CCR7 (C-C chemokine receptor type 7), Homo sapiens

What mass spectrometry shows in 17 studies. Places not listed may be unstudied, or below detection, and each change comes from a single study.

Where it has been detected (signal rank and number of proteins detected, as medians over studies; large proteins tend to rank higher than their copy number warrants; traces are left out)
* monocyte-derived mature dendritic cells (Homo sapiens with Human alphaherpesvirus 2)	no. 1300 of 3900 (1 study)
* skeletal muscle fibers	no. 980 of 2000 (2 studies, 950 to 1000)
* monocyte-derived mature dendritic cells	no. 1500 of 3900 (1 study)
* CD8+ T cells	no. 1300 of 2900 (1 study)
* mature monocyte-derived dendritic cells (Homo sapiens with human herpesvirus 2)	no. 1500 of 3800 (1 study)
* monocyte-derived mature dendritic cells (Homo sapiens with Human alphaherpesvirus 1)	no. 1600 of 3900 (1 study)
* induced regulatory T cells	no. 2100 of 3500 (1 study)
* mature monocyte-derived dendritic cells	no. 2600 of 3800 (1 study)
* CD8+ CAR-T cells	no. 3500 of 6400 (1 study)
* HMy2.C1R cells	no. 4500 of 7700 (1 study)
* lymphoma cell lines	no. 5400 of 9100 (1 study)

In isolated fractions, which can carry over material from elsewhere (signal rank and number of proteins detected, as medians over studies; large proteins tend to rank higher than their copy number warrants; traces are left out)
* EBV B lymphoblastoid cells, cell surface	no. 160 of 2700 (1 study)
* C91/PL cells, virions (Homo sapiens with Human T-lymphotropic virus 1)	no. 320 of 2100 (1 study)
* BJAB cells, cell surface	no. 260 of 940 (1 study)

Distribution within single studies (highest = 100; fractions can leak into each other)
* EBV B lymphoblastoid cells cell surface 100, KOPN-8 cells cell surface 1, BEL-1 cells cell surface 1
* CCRF-SB cells 100, COG-LL-356h cells 91, CCRF-CEM cells 59, PEER cells 58, down to SUP-B15 cells 7

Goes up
* 100 U interferon-beta vs vehicle at time point 7, in primary human CD4 T cells: 1.8-fold (n=4)
* 24 h after BCR stimulation vs before stimulation, in primary chronic lymphocytic leukemia B cells from peripheral blood of patients, cultured ex vivo: 2.2-fold (n=6)
* 48 h after BCR stimulation vs before stimulation, in primary chronic lymphocytic leukemia B cells from peripheral blood of patients, cultured ex vivo: 1.8-fold (n=6)

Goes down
* extracellular ORF8 (12 h) vs mock, in human monocyte-derived M1 macrophages (M-CSF differentiated, then LPS and IFN-γ for 2 days): 1.9-fold (n=3)

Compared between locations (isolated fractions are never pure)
* membrane/organelle fraction vs cytosol, resting cells, in Homo sapiens CD4+ T cells: 1.9-fold higher (n=3)
* RS4;11 B-ALL cells vs EBV B lymphoblastoid cells, in Homo sapiens cell surface: quantified only in EBV B cells (n=3)

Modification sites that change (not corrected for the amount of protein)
* K342 GlyGly(K) remnant of ubiquitin and ISG15 conjugation (P32248): ISG15 knockdown vs control, in lipid droplets isolated from oleic acid-treated, Mycobacterium tuberculosis-infected human THP-1 macrophages: quantified only in ISG15 knockdown (n=3)